rpsN (Small ribosomal subunit protein uS14) in Pseudomonas aeruginosa

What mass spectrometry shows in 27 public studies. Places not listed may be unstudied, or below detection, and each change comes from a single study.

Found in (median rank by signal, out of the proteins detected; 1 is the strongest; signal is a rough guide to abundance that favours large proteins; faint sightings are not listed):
- intracellular in epithelial cells (Pseudomonas aeruginosa with Homo sapiens) | #35 of 4200 (1 study)
- cultured cells (Pseudomonas aeruginosa with Pseudomonas phage phiKZ) | #52 of 3000 (2 studies, 33 to 72)
- cultured cells (Pseudomonas aeruginosa with Pseudomonas phage WCHPA-P1) | #140 of 3400 (1 study)
- cultured cells | #130 of 2400 (21 studies, middle half 31 to 250)

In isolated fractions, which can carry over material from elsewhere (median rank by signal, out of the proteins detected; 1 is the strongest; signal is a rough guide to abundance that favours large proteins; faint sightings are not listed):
- cultured cells, soluble fraction | #7 of 2200 (1 study)
- cultured cells, membranes | #16 of 3600 (1 study)
- cultured cells, extracellular vesicles | #130 of 1200 (1 study)
- cultured cells, polyphosphate granule-enriched pellet | #180 of 720 (1 study)

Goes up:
- hydrogen peroxide (2 h) vs untreated 2 h control — Pseudomonas aeruginosa clinical isolate LESB58 grown in cation-adjusted Mueller-Hinton broth — 1.9× (n=4)
- oxaborole-resistant mutant 5 vs wild type — Pseudomonas aeruginosa cultured in LB medium to early stationary phase — 2× (n=4)
- oxaborole-resistant mutant 7 vs wild type — Pseudomonas aeruginosa cultured in LB medium to early stationary phase — 2.1× (n=4)
- oxaborole-resistant mutant 10 vs wild type — Pseudomonas aeruginosa cultured in LB medium to early stationary phase — 2.3× (n=4)
- oxaborole-resistant mutant 11 vs wild type — Pseudomonas aeruginosa cultured in LB medium to early stationary phase — 2.5× (n=4)
- nutrient-replete growth vs 48 h nitrogen starvation — Pseudomonas aeruginosa UCBPP-PA14 cells in MOPS minimal medium — 3.7× (n=4)
- 3 h vs 1 h of growth — Pseudomonas aeruginosa PA14 liquid cultures — 1.6× (n=4)

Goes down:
- 6 h vs 1 h of growth — Pseudomonas aeruginosa PA14 liquid cultures — 2.6× (n=4)
- 10 h vs 1 h of growth — Pseudomonas aeruginosa PA14 liquid cultures — 2.6× (n=4)